IPO5 – Importin 5 in Felis catus

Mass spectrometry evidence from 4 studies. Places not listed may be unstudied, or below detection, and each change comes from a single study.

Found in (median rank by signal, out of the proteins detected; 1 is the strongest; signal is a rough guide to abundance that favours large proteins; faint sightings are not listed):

- renal medulla; rank 600 of 2400 (1 study)
- blood serum; rank 580 of 1600 (1 study)
- renal cortex; rank 790 of 2600 (1 study)
- skeletal muscle; rank 1200 of 2100 (1 study)
- oocytes; rank 2000 of 3200 (1 study)